**queH (Epoxyqueuosine reductase QueH), Staphylococcus aureus**

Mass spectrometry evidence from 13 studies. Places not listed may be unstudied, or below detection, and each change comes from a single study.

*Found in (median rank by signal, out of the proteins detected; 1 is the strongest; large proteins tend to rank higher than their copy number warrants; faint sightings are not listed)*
cultured cells: rank 960 of 1600 (8 studies, middle half 820 to 1000)

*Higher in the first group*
A549 cell infection environment vs TSB medium [ciprofloxacin-sensitive Staphylococcus aureus (strain NCTC 8325 background)]: 1.7-fold (n=3)
ciprofloxacin-resistant vs ciprofloxacin-sensitive strain, both in TSB medium [ciprofloxacin-resistant Staphylococcus aureus (strain NCTC 8325 background) vs ciprofloxacin-sensitive Staphylococcus aureus (strain NCTC 8325 background)]: 2.2-fold (n=3)
monensin-resistant mutant 1 vs susceptible parent strain [Staphylococcus aureus USA300 JE2 strains grown in Mueller-Hinton broth]: 1.9-fold (n=2)
monensin-resistant mutant 2 vs susceptible parent strain [Staphylococcus aureus USA300 JE2 strains grown in Mueller-Hinton broth]: 5.2-fold (n=2)
monensin-resistant mutant 3 vs susceptible parent strain [Staphylococcus aureus USA300 JE2 strains grown in Mueller-Hinton broth]: 3-fold (n=2)
monensin-resistant mutant 4 vs susceptible parent strain [Staphylococcus aureus USA300 JE2 strains grown in Mueller-Hinton broth]: 4-fold (n=2)
cefazolin (16 µg/mL) vs untreated [Staphylococcus aureus USA300 JE2 cultures in BHI broth]: 2.3-fold (n=3)

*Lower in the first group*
crizotinib (0.5x MIC, 2 h) vs untreated [S. aureus Newman cultured in TSB]: 2.4-fold (n=3)
6 µM L15 (5 h) vs DMSO [Staphylococcus aureus USA300 Lac (JE2) cells]: 3.9-fold (n=4)
6 h vs 3 h of growth [cells of Staphylococcus aureus USA300 LAC grown in TSB]: 2.6-fold (n=4)
16 h vs 3 h of growth [cells of Staphylococcus aureus USA300 LAC grown in TSB]: 4.3-fold (n=4)

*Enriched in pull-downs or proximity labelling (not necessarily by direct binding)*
probe A-PM-P1 50 µM vs DMSO [probe-labelled Staphylococcus aureus USA300 cells, avidin pull-down]: 2.1-fold (n=4)
probe Cl-PM-P1 10 µM vs DMSO [probe-labelled Staphylococcus aureus USA300 cells, avidin pull-down]: 4-fold (n=4)